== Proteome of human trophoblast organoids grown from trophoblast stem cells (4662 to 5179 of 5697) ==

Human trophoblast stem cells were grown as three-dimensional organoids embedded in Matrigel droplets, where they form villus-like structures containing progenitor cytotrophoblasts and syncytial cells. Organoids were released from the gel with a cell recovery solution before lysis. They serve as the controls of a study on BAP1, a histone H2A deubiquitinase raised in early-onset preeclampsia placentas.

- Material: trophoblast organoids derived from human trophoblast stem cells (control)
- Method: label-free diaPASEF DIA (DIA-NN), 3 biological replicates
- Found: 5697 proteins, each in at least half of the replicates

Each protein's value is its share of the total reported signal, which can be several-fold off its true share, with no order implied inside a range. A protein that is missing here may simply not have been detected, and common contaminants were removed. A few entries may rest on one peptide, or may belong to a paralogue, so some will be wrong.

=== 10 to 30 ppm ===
symbol	name
ABCC3/ABCC1	ATP-binding cassette sub-family C member 3
ABHD5	1-acylglycerol-3-phosphate O-acyltransferase ABHD5
ABHD6	Monoacylglycerol lipase ABHD6
ABLIM1	Actin-binding LIM protein 1
ABTB2	Ankyrin repeat and BTB/POZ domain-containing protein 2
ACBD5	Acyl-CoA-binding domain-containing protein 5
ACOT8	Acyl-coenzyme A thioesterase 8
AFTPH	Aftiphilin
AJUBA	LIM domain-containing protein ajuba
AKAP9	A-kinase anchor protein 9
AKT1S1	Proline-rich AKT1 substrate 1
ALG13	UDP-N-acetylglucosamine transferase subunit ALG13
ALKBH5	RNA demethylase ALKBH5
ALPP/ALPG	Alkaline phosphatase, placental type
ANK1	Ankyrin-1
ANKHD1	Ankyrin repeat and KH domain-containing protein 1
ANKRD13A	Ankyrin repeat domain-containing protein 13A
ARG1	Arginase-1
ARHGAP10	Rho GTPase-activating protein 10
ARHGEF12	Rho guanine nucleotide exchange factor 12
ARHGEF16	Rho guanine nucleotide exchange factor 16
ASAP3	Arf-GAP with SH3 domain, ANK repeat and PH domain-containing protein 3
ATP6V0A2	V-type proton ATPase 116 kDa subunit a 2
ATP6V0A4	V-type proton ATPase 116 kDa subunit a 4
ATPAF2	ATP synthase mitochondrial F1 complex assembly factor 2
AVL9	Late secretory pathway protein AVL9 homolog
AXL	Tyrosine-protein kinase receptor UFO
BACC1	BPTF-associated chromatin complex component 1
BMPER	BMP-binding endothelial regulator protein
BPTF	Nucleosome-remodeling factor subunit BPTF
BRD2	Bromodomain-containing protein 2
BSCL2	Seipin
C19orf47	Uncharacterized protein C19orf47
CALB1/CALB2	Calbindin
CAPN7	Calpain-7
CARD19	Caspase recruitment domain-containing protein 19
CARNMT1	Carnosine N-methyltransferase
CASP4	Caspase-4
CASP7	Caspase-7
CCDC120	Coiled-coil domain-containing protein 120
CCDC127	Coiled-coil domain-containing protein 127
CDH3	Cadherin-3
CDK16/CDK17	Cyclin-dependent kinase 16
CDYL	Chromodomain Y-like protein
CENPC	Centromere protein C
CENPV	Centromere protein V
CERS6/CERS5	Ceramide synthase 6
CGGBP1	CGG triplet repeat-binding protein 1
CGNL1/CGN	Cingulin-like protein 1
CHD8	Chromodomain-helicase-DNA-binding protein 8
CHMP4C	Charged multivesicular body protein 4c
CHPF	Chondroitin sulfate synthase 2
CHTF18	Chromosome transmission fidelity protein 18 homolog
CHUK	Inhibitor of nuclear factor kappa-B kinase subunit alpha
CIT	Citron Rho-interacting kinase
CKS2	Cyclin-dependent kinases regulatory subunit 2
CLDN7	Claudin-7
CLN5	Bis(monoacylglycero)phosphate synthase CLN5
CLN6	Ceroid-lipofuscinosis neuronal protein 6
CMIP	C-Maf-inducing protein
CMTM6	CKLF-like MARVEL transmembrane domain-containing protein 6
CNNM3	Metal transporter CNNM3
CNNM4	Metal transporter CNNM4
COA4	Cytochrome c oxidase assembly factor 4 homolog, mitochondrial
COL9A3	Collagen alpha-3(IX) chain
COMMD1	COMM domain-containing protein 1
COQ7	NADPH-dependent 3-demethoxyubiquinone 3-hydroxylase, mitochondrial
COQ9	Ubiquinone biosynthesis protein COQ9, mitochondrial
CP	Ceruloplasmin
CPEB4	Cytoplasmic polyadenylation element-binding protein 4
CPNE2	Copine-2
CRADD	Death domain-containing protein CRADD
CRIM1	Cysteine-rich motor neuron 1 protein
CRIPT	Cysteine-rich PDZ-binding protein
CSF1R	Macrophage colony-stimulating factor 1 receptor
CTDP1	RNA polymerase II subunit A C-terminal domain phosphatase
CTDSP1	Carboxy-terminal domain RNA polymerase II polypeptide A small phosphatase 1
CTNNAL1	Alpha-catulin
CWC27	Spliceosome-associated protein CWC27 homolog
CYB561D2	Transmembrane reductase CYB561D2
CYFIP2	Cytoplasmic FMR1-interacting protein 2
DCP1B	mRNA-decapping enzyme 1B
DCUN1D3	DCN1-like protein 3
DDI1	Protein DDI1 homolog 1
DDX43	Probable ATP-dependent RNA helicase DDX43
DDX52	Probable ATP-dependent RNA helicase DDX52
DDX59	Probable ATP-dependent RNA helicase DDX59
DGAT1	Diacylglycerol O-acyltransferase 1
DGKD	Diacylglycerol kinase delta
DHRS11	Dehydrogenase/reductase SDR family member 11
DIDO1	Death-inducer obliterator 1
DLG4/DLG1/DLG2	Disks large homolog 4
DMAC2L	ATP synthase subunit s, mitochondrial
DNAJB14	DnaJ homolog subfamily B member 14
DNMT3B	DNA (cytosine-5)-methyltransferase 3B
DOCK5	Dedicator of cytokinesis protein 5
DOHH	Deoxyhypusine hydroxylase
DPY19L1	Protein C-mannosyl-transferase DPY19L1
DST	Dystonin
DYNLRB1	Dynein light chain roadblock-type 1
DYNLT3	Dynein light chain Tctex-type 3
E2F4	Transcription factor E2F4
EDEM2	ER degradation-enhancing alpha-mannosidase-like protein 2
EDEM3	ER degradation-enhancing alpha-mannosidase-like protein 3
EHMT1	Histone-lysine N-methyltransferase EHMT1
EHMT2	Histone-lysine N-methyltransferase EHMT2
ELMO3	Engulfment and cell motility protein 3
ELOA	Elongin-A
EML3	Echinoderm microtubule-associated protein-like 3
EPN3/EPN1	Epsin-3
EPS8	Epidermal growth factor receptor kinase substrate 8
ERAP1	Endoplasmic reticulum aminopeptidase 1
ERBB3	Receptor tyrosine-protein kinase erbB-3
ERCC2	General transcription and DNA repair factor IIH helicase subunit XPD
ERVV-2	Endogenous retrovirus group V member 2 Env polyprotein
ESPN	Espin
FAM110A	Protein FAM110A
FAM83G	Protein FAM83G
FAR1	Fatty acyl-CoA reductase 1
FASTKD2	FAST kinase domain-containing protein 2, mitochondrial
FCF1	rRNA-processing protein FCF1 homolog
FGD3	FYVE, RhoGEF and PH domain-containing protein 3
FHIP2B	FHF complex subunit HOOK-interacting protein 2B
FLCN	Folliculin
FPGT	Fucose-1-phosphate guanylyltransferase
FRG1	Protein FRG1
FRMD8	FERM domain-containing protein 8
FRRS1	Ferric-chelate reductase 1
FYB1	FYN-binding protein 1
FYTTD1	UAP56-interacting factor
GEMIN6	Gem-associated protein 6
GEMIN8	Gem-associated protein 8
GINS3	DNA replication complex GINS protein PSF3
GINS4	DNA replication complex GINS protein SLD5
GJA5	Gap junction alpha-5 protein
GLCCI1	Glucocorticoid-induced transcript 1 protein
GMEB2	Glucocorticoid modulatory element-binding protein 2
GOLT1B	Vesicle transport protein GOT1B
GOSR2	Golgi SNAP receptor complex member 2
GPAT3	Glycerol-3-phosphate acyltransferase 3
GPX5	Epididymal secretory glutathione peroxidase
GRAMD2B	GRAM domain-containing protein 2B
GRAMD4	GRAM domain-containing protein 4
GTF2E1	General transcription factor IIE subunit 1
GTF2H1	General transcription factor IIH subunit 1
GTF2H4	General transcription factor IIH subunit 4
GUF1	Translation factor GUF1, mitochondrial
GUSB	Beta-glucuronidase
HAUS5	HAUS augmin-like complex subunit 5
HAUS6	HAUS augmin-like complex subunit 6
HAUS8	HAUS augmin-like complex subunit 8
HEATR5B	HEAT repeat-containing protein 5B
HELLS	Lymphoid-specific helicase
HERPUD1	Homocysteine-responsive endoplasmic reticulum-resident ubiquitin-like domain member 1 protein
HMGCR	3-hydroxy-3-methylglutaryl-coenzyme A reductase
IGSF8	Immunoglobulin superfamily member 8
IKBKB	Inhibitor of nuclear factor kappa-B kinase subunit beta
INHA	Inhibin alpha chain
INTS2	Integrator complex subunit 2
INTS4	Integrator complex subunit 4
INTS7	Integrator complex subunit 7
IPO8	Importin-8
ISM2	Isthmin-2
ITFG1	T-cell immunomodulatory protein
KDM2A	Lysine-specific demethylase 2A
KHNYN	Protein KHNYN
KIF23	Kinesin-like protein KIF23
KIFC1	Kinesin-like protein KIFC1
KLK6	Kallikrein-6
KYNU	Kynureninase
LENG8	Leukocyte receptor cluster member 8
LEPROTL1	Leptin receptor overlapping transcript-like 1
LIMD1	LIM domain-containing protein 1
LIPG	Endothelial lipase
LLGL1	Lethal(2) giant larvae protein homolog 1
LRWD1	Leucine-rich repeat and WD repeat-containing protein 1
MAGED1	Melanoma-associated antigen D1
MAU2	MAU2 chromatid cohesion factor homolog
MCCC1	Methylcrotonoyl-CoA carboxylase subunit alpha, mitochondrial
MED14	Mediator of RNA polymerase II transcription subunit 14
MED15	Mediator of RNA polymerase II transcription subunit 15
MED17	Mediator of RNA polymerase II transcription subunit 17
MED24	Mediator of RNA polymerase II transcription subunit 24
MED25/PTOV1	Mediator of RNA polymerase II transcription subunit 25
MED30	Mediator of RNA polymerase II transcription subunit 30
METAP2	Methionine aminopeptidase 2
METTL16	RNA N(6)-adenosine-methyltransferase METTL16
MIEN1	Migration and invasion enhancer 1
MIER1	Mesoderm induction early response protein 1
MINK1	Misshapen-like kinase 1
MINPP1	Multiple inositol polyphosphate phosphatase 1
MKRN2	E3 ubiquitin-protein ligase makorin-2
MLLT1	Protein ENL
MLST8	Target of rapamycin complex subunit LST8
MLYCD	Malonyl-CoA decarboxylase, mitochondrial
MMAB	Corrinoid adenosyltransferase MMAB
MMP15	Matrix metalloproteinase-15
MOCS2	Molybdopterin synthase sulfur carrier subunit
MROH1	Maestro heat-like repeat-containing protein family member 1
MRPL20	Large ribosomal subunit protein bL20m
MRPL30	Large ribosomal subunit protein uL30m
MRPL42	Large ribosomal subunit protein mL42
MRTFB	Myocardin-related transcription factor B
MTA1	Metastasis-associated protein MTA1
MTMR12	Myotubularin-related protein 12
MTUS1	Microtubule-associated tumor suppressor 1
MVB12A	Multivesicular body subunit 12A
MVK	Mevalonate kinase
MYCBP2	E3 ubiquitin-protein ligase MYCBP2
MYEF2	Myelin expression factor 2
NAA11	N-alpha-acetyltransferase 11
NADK	NAD kinase
NAGLU	Alpha-N-acetylglucosaminidase
NAT1	Arylamine N-acetyltransferase 1
NDEL1/NDE1	Nuclear distribution protein nudE-like 1
NDN	Necdin
NDUFAF7	Protein arginine methyltransferase NDUFAF7, mitochondrial
NDUFC1	NADH dehydrogenase [ubiquinone] 1 subunit C1, mitochondrial
NDUFV3	NADH dehydrogenase [ubiquinone] flavoprotein 3, mitochondrial
NECTIN1	Nectin-1
NEDD1	Protein NEDD1
NEDD4L	E3 ubiquitin-protein ligase NEDD4-like
NEURL1	E3 ubiquitin-protein ligase NEURL1
NFATC2IP	NFATC2-interacting protein
NIPA1	Magnesium transporter NIPA1
NMES1	Normal mucosa of esophagus-specific gene 1 protein
NOCT	Nocturnin
NOP53	Ribosome biogenesis protein NOP53
NOP9	Nucleolar protein 9
NOTCH3	Neurogenic locus notch homolog protein 3
NSMCE4A	Non-structural maintenance of chromosomes element 4 homolog A
NSUN5P2/NSUN5	Putative methyltransferase NSUN5C
NUDT3	Diphosphoinositol polyphosphate phosphohydrolase 1
NUDT4B	Diphosphoinositol polyphosphate phosphohydrolase NUDT4B
OARD1	ADP-ribose glycohydrolase OARD1
OBSL1	Obscurin-like protein 1
ORC2	Origin recognition complex subunit 2
ORC3	Origin recognition complex subunit 3
PAAF1	Proteasomal ATPase-associated factor 1
PHAF1	Phagosome assembly factor 1
PHLDA3	Pleckstrin homology-like domain family A member 3
PIK3R4	Phosphoinositide 3-kinase regulatory subunit 4
PLA2G15	Lysosomal phospholipase A and acyltransferase
PLAU	Urokinase-type plasminogen activator
PLCD1	1-phosphatidylinositol 4,5-bisphosphate phosphodiesterase delta-1
PLCXD3	PI-PLC X domain-containing protein 3
PLEKHA1	Pleckstrin homology domain-containing family A member 1
PLEKHG3	Pleckstrin homology domain-containing family G member 3
PLEKHO2	Pleckstrin homology domain-containing family O member 2
PLXNA3/PLXNA1	Plexin-A3
PM20D2	Xaa-Arg dipeptidase
PMEL	Melanocyte protein PMEL
PNPLA8	Calcium-independent phospholipase A2-gamma
POGZ	Pogo transposable element with ZNF domain
POLA2	DNA polymerase alpha subunit B
POLG	DNA polymerase subunit gamma-1
POLR3A	DNA-directed RNA polymerase III subunit RPC1
POM121C/POM121	Nuclear envelope pore membrane protein POM 121C
POMGNT1	Protein O-linked-mannose beta-1,2-N-acetylglucosaminyltransferase 1
POP4	Ribonuclease P protein subunit p29
POTEKP/POTEI/POTEJ	Putative beta-actin-like protein 3
POU2F2/POU2F1/POU2F3	POU domain, class 2, transcription factor 2
PPCDC	Phosphopantothenoylcysteine decarboxylase
PPHLN1	Periphilin-1
PPIL2	RING-type E3 ubiquitin-protein ligase PPIL2
PPP1R12C	Protein phosphatase 1 regulatory subunit 12C
PPP2R2D	Serine/threonine-protein phosphatase 2A 55 kDa regulatory subunit B delta isoform
PRIM1	DNA primase small subunit
PRMT7	Protein arginine N-methyltransferase 7
PRNP	Major prion protein
PRORP	Mitochondrial ribonuclease P catalytic subunit
PRPF39	Pre-mRNA-processing factor 39
PRRC2B	Protein PRRC2B
PSME3IP1	PSME3-interacting protein
PTDSS1	Phosphatidylserine synthase 1
PTPRA	Receptor-type tyrosine-protein phosphatase alpha
PTPRE	Receptor-type tyrosine-protein phosphatase epsilon
PYGO2	Pygopus homolog 2
QPCTL	Glutaminyl-peptide cyclotransferase-like protein
QSOX2	Sulfhydryl oxidase 2
RAB17	Ras-related protein Rab-17
RABEP1	Rab GTPase-binding effector protein 1
RAD18	E3 ubiquitin-protein ligase RAD18
RAPH1	Ras-associated and pleckstrin homology domains-containing protein 1
RASAL2	Ras GTPase-activating protein nGAP
RASSF2	Ras association domain-containing protein 2
RB1	Retinoblastoma-associated protein
RBCK1	RanBP-type and C3HC4-type zinc finger-containing protein 1
RGP1	RAB6A-GEF complex partner protein 2
RHBDD2	Rhomboid domain-containing protein 2
RICTOR	Rapamycin-insensitive companion of mTOR
RILPL1	RILP-like protein 1
RMC1	Regulator of MON1-CCZ1 complex
RNASEH2A	Ribonuclease H2 subunit A
RNF149	E3 ubiquitin-protein ligase RNF149
RNF170	E3 ubiquitin-protein ligase RNF170
RPLP1	Large ribosomal subunit protein P1
RPP25L	Ribonuclease P protein subunit p25-like protein
RPRD1A	Regulation of nuclear pre-mRNA domain-containing protein 1A
RPS19BP1	Active regulator of SIRT1
RPS6KB2	Ribosomal protein S6 kinase beta-2
RPUSD2	Pseudouridylate synthase RPUSD2
RREB1	Ras-responsive element-binding protein 1
RTF2	Replication termination factor 2
RTL8C	Retrotransposon Gag-like protein 8C
RTN4IP1	NAD(P)H oxidoreductase RTN4IP1, mitochondrial
SCAF1	Splicing factor, arginine/serine-rich 19
SCAF11	Protein SCAF11
SCARA3	Scavenger receptor class A member 3
SCFD2	Sec1 family domain-containing protein 2
SERINC3	Serine incorporator 3
SERPING1	Plasma protease C1 inhibitor
SETDB1	Histone-lysine N-methyltransferase SETDB1
SGMS1	Phosphatidylcholine:ceramide cholinephosphotransferase 1
SGTB	Small glutamine-rich tetratricopeptide repeat-containing protein beta
SH2B2	SH2B adapter protein 2
SH2D5	SH2 domain-containing protein 5
SIAE	Sialate O-acetylesterase
SLC19A3	Thiamine transporter 2
SLC1A4	Neutral amino acid transporter A
SLC22A5	Organic cation/carnitine transporter 2
SLC25A16	Solute carrier family 25 member 16
SLC27A3	Long-chain fatty acid transport protein 3
SLC30A5	Proton-coupled zinc antiporter SLC30A5
SLC30A6	Zinc transporter 6
SLC35A2	UDP-galactose translocator
SLC35E1	Solute carrier family 35 member E1
SLC35F2	Solute carrier family 35 member F2
SLC38A10	Solute carrier family 38 member 10
SLC38A2	Sodium-coupled neutral amino acid symporter 2
SLC38A7	Sodium-coupled neutral amino acid transporter 7
SLC39A10	Zinc transporter ZIP10
SLC9A6	Sodium/hydrogen exchanger 6
SMC5	Structural maintenance of chromosomes protein 5
SMG9	Nonsense-mediated mRNA decay factor SMG9
SNX17	Sorting nexin-17
SORBS1	Sorbin and SH3 domain-containing protein 1
SP1	Transcription factor Sp1
SPAST	Spastin
SPATS2L	SPATS2-like protein
SPC24	Kinetochore protein Spc24
SPG7	Mitochondrial inner membrane m-AAA protease component paraplegin
SRCAP	Helicase SRCAP
SREK1	Splicing regulatory glutamine/lysine-rich protein 1
STAT6	Signal transducer and activator of transcription 6
STAU2	Double-stranded RNA-binding protein Staufen homolog 2
STK38L	Serine/threonine-protein kinase 38-like
STX16	Syntaxin-16
SYF2	Pre-mRNA-splicing factor SYF2
SYNRG	Synergin gamma
TACC3	Transforming acidic coiled-coil-containing protein 3
TAF5	Transcription initiation factor TFIID subunit 5
TAF6	Transcription initiation factor TFIID subunit 6
TAF9/TAF9B	Transcription initiation factor TFIID subunit 9
TANC1	Protein TANC1
TANC2	Protein TANC2
TASOR	Protein TASOR
TBC1D13	TBC1 domain family member 13
TBCK	TBC domain-containing protein kinase-like protein
TCP11L1	T-complex protein 11-like protein 1
TDP2	Tyrosyl-DNA phosphodiesterase 2
TDRKH	Tudor and KH domain-containing protein
TFEB	Transcription factor EB
THBS1	Thrombospondin-1
TIMM23/TIMM23B	Mitochondrial import inner membrane translocase subunit Tim23
TLE4	Transducin-like enhancer protein 4
TMED8	Protein TMED8
TMEM115	Transmembrane protein 115
TMEM181	Transmembrane protein 181
TMEM184B	Transmembrane protein 184B
TMEM87B	Transmembrane protein 87B
TMPPE	Transmembrane protein with metallophosphoesterase domain
TNFAIP3	Tumor necrosis factor alpha-induced protein 3
TOM1L2	TOM1-like protein 2
TOX3/TOX4/TOX	TOX high mobility group box family member 3
TOX4	TOX high mobility group box family member 4
TPRKB	EKC/KEOPS complex subunit TPRKB
TRAPPC2/TRAPPC2B	Trafficking protein particle complex subunit 2
TRMT10A	tRNA methyltransferase 10 homolog A
TRMT61A	tRNA (adenine(58)-N(1))-methyltransferase catalytic subunit TRMT61A
TRPM4	Transient receptor potential cation channel subfamily M member 4
TSC2	Tuberin
TSKS	Testis-specific serine kinase substrate
TSPAN15	Tetraspanin-15
TSPYL5	Testis-specific Y-encoded-like protein 5
TTC19	Tetratricopeptide repeat protein 19, mitochondrial
TTC9	Tetratricopeptide repeat protein 9A
TTI1	TELO2-interacting protein 1 homolog
TUBGCP4	Gamma-tubulin complex component 4
TYW5	tRNA wybutosine-synthesizing protein 5
UBAP1	Ubiquitin-associated protein 1
UBASH3B	Ubiquitin-associated and SH3 domain-containing protein B
UBE2E2	Ubiquitin-conjugating enzyme E2 E2
UBE2G2	Ubiquitin-conjugating enzyme E2 G2
UBE2Q1	Ubiquitin-conjugating enzyme E2 Q1
UBTD1/UBTD2	Ubiquitin domain-containing protein 1
UEVLD	Ubiquitin-conjugating enzyme E2 variant 3
UHRF2	E3 ubiquitin-protein ligase UHRF2
UPF3B	Regulator of nonsense transcripts 3B
URB2	Unhealthy ribosome biogenesis protein 2 homolog
USP12/USP46	Ubiquitin carboxyl-terminal hydrolase 12
USP19	Ubiquitin carboxyl-terminal hydrolase 19
USP34	Ubiquitin carboxyl-terminal hydrolase 34
VANGL1	Vang-like protein 1
VEGFA	Vascular endothelial growth factor A, long form
VIRMA	Protein virilizer homolog
VPS37C	Vacuolar protein sorting-associated protein 37C
VPS50	Syndetin
VPS8	Vacuolar protein sorting-associated protein 8 homolog
VTI1A	Vesicle transport through interaction with t-SNAREs homolog 1A
WAC	WW domain-containing adapter protein with coiled-coil
WDR13	WD repeat-containing protein 13
WDR20	WD repeat-containing protein 20
WIPI2	WD repeat domain phosphoinositide-interacting protein 2
WTIP/AJUBA/LIMD1	Wilms tumor protein 1-interacting protein
WWC1	Protein KIBRA
XPO6	Exportin-6
XYLB	Xylulose kinase
YIPF2	Protein YIPF2
YPEL5	Protein yippee-like 5
ZC3H4	Zinc finger CCCH domain-containing protein 4
ZCRB1	Zinc finger CCHC-type and RNA-binding motif-containing protein 1
ZDHHC13	Palmitoyltransferase ZDHHC13
ZMAT2	Zinc finger matrin-type protein 2
ZMYM2	Zinc finger MYM-type protein 2
ZNF385A	Zinc finger protein 385A
ZNF592	Zinc finger protein 592
ZNF687	Zinc finger protein 687
ZNG1C/ZNG1A/ZNG1E/…	Zinc-regulated GTPase metalloprotein activator 1C
ZSWIM8	Zinc finger SWIM domain-containing protein 8
ZZEF1	Zinc finger ZZ-type and EF-hand domain-containing protein 1

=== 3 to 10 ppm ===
gene	description
ANKRD28	Serine/threonine-protein phosphatase 6 regulatory ankyrin repeat subunit A
BLOC1S4	Biogenesis of lysosome-related organelles complex 1 subunit 4
BLTP3A	Bridge-like lipid transfer protein family member 3A
BNIP3L/BNIP3	BCL2/adenovirus E1B 19 kDa protein-interacting protein 3-like
BRAP	BRCA1-associated protein
BUD13	BUD13 homolog
C2orf49	Ashwin
CDK12	Cyclin-dependent kinase 12
CFI	Complement factor I
CHM	Rab proteins geranylgeranyltransferase component A 1
CTCF/CTCFL	Transcriptional repressor CTCF
CUX1	Homeobox protein cut-like 1
DCUN1D5	DCN1-like protein 5
DIPK1A	Divergent protein kinase domain 1A
DTD1	D-aminoacyl-tRNA deacylase 1
DTX3L	E3 ubiquitin-protein ligase DTX3L
EMB	Embigin
EPB41L4B/EPB41L5	Band 4.1-like protein 4B
EZH2	Histone-lysine N-methyltransferase EZH2
F8A1	40-kDa huntingtin-associated protein
FAM177A1	Protein FAM177A1
FLVCR1	Choline/ethanolamine transporter FLVCR1
GATC	Glutamyl-tRNA(Gln) amidotransferase subunit C, mitochondrial
GINS1	DNA replication complex GINS protein PSF1
GSTM2	Glutathione S-transferase Mu 2
GTF2H2/GTF2H2C	General transcription factor IIH subunit 2
HEATR5A	HEAT repeat-containing protein 5A
HOOK1	Protein Hook homolog 1
INPP5K	Inositol polyphosphate 5-phosphatase K
IREB2	Iron-responsive element-binding protein 2
ISCA1	Iron-sulfur cluster assembly 1 homolog, mitochondrial
KCMF1	E3 ubiquitin-protein ligase KCMF1
KDM5C/KDM5D	Lysine-specific demethylase 5C
KTI12	Protein KTI12 homolog
LDLRAP1	Low density lipoprotein receptor adapter protein 1
LEPROT	Leptin receptor gene-related protein
LPIN2	Phosphatidate phosphatase LPIN2
MARCKSL1	MARCKS-related protein
MFF	Mitochondrial fission factor
MPHOSPH8	M-phase phosphoprotein 8
MRS2	Magnesium transporter MRS2 homolog, mitochondrial
MZT2B/MZT2A	Mitotic-spindle organizing protein 2B
NAA38	N-alpha-acetyltransferase 38, NatC auxiliary subunit
NCOR2	Nuclear receptor corepressor 2
NISCH	Nischarin
NQO2	Ribosyldihydronicotinamide dehydrogenase [quinone]
NUDT15	Nucleotide triphosphate diphosphatase NUDT15
OSTM1	Osteopetrosis-associated transmembrane protein 1
OTUB2	Ubiquitin thioesterase OTUB2
PAQR7	Membrane progestin receptor alpha
PECR	Peroxisomal trans-2-enoyl-CoA reductase
PEX5	Peroxisomal targeting signal 1 receptor
PIK3CD/PIK3CB	Phosphatidylinositol 4,5-bisphosphate 3-kinase catalytic subunit delta isoform
PIP5K1A/PIPSL	Phosphatidylinositol 4-phosphate 5-kinase type-1 alpha
PLXNA1	Plexin-A1
PNISR	Arginine/serine-rich protein PNISR
PPP6R2	Serine/threonine-protein phosphatase 6 regulatory subunit 2
PRKCH	Protein kinase C eta type
PTOV1	Prostate tumor-overexpressed gene 1 protein
RBBP6	E3 ubiquitin-protein ligase RBBP6
RBSN	Rabenosyn-5
REL	Proto-oncogene c-Rel
RIF1	Telomere-associated protein RIF1
RNF14	E3 ubiquitin-protein ligase RNF14
RNF2	E3 ubiquitin-protein ligase RING2
RNGTT	mRNA-capping enzyme
SCUBE3	Signal peptide, CUB and EGF-like domain-containing protein 3
SGF29	SAGA-associated factor 29
SHKBP1	SH3KBP1-binding protein 1
SHOC2	Leucine-rich repeat protein SHOC-2
SLBP	Histone RNA hairpin-binding protein
SLC25A36/SLC25A33	Solute carrier family 25 member 36
SLC46A1	Proton-coupled folate transporter
SMG7	Nonsense-mediated mRNA decay factor SMG7
SMYD2	N-lysine methyltransferase SMYD2
SP100	Nuclear autoantigen Sp-100
SPECC1	Cytospin-B
STX18	Syntaxin-18
SUGP2	SURP and G-patch domain-containing protein 2
TAF10	Transcription initiation factor TFIID subunit 10
TIMM8B	Mitochondrial import inner membrane translocase subunit Tim8 B
TMEM59	Transmembrane protein 59
TMEM68	DGAT1/2-independent enzyme synthesizing storage lipids
TNFRSF21	Tumor necrosis factor receptor superfamily member 21
TSC1	Hamartin
USP3	Ubiquitin carboxyl-terminal hydrolase 3
UTP11	Probable U3 small nucleolar RNA-associated protein 11